PRPF6 – Pre-mRNA-processing factor 6, Bos taurus

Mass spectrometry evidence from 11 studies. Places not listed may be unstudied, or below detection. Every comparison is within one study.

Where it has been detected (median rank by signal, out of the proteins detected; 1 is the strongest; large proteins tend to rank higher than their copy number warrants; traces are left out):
blastocyst | no. 920 of 2000 (1 study)
MDBK cells | no. 1200 of 3100 (1 study)
MDBK cells (Bos taurus with Caprine alphaherpesvirus 1) | no. 1300 of 3100 (1 study)
arcuate nucleus | no. 1500 of 4300 (1 study)
anterior pituitary | no. 1500 of 3800 (1 study)
granulosa cells | no. 1600 of 4100 (1 study)
testis | no. 2100 of 4400 (1 study)
cumulus cells | no. 1500 of 2100 (1 study)
rumen epithelium | no. 1900 of 3000 (1 study)
myoblasts | no. 2700 of 4800 (1 study)
kidney | no. 3100 of 5200 (1 study)

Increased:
blastocyst vs 8-12 cell stage [pools of 4 in vivo-developed embryos from Holstein donor cows]: quantified only in blastocyst (n=4)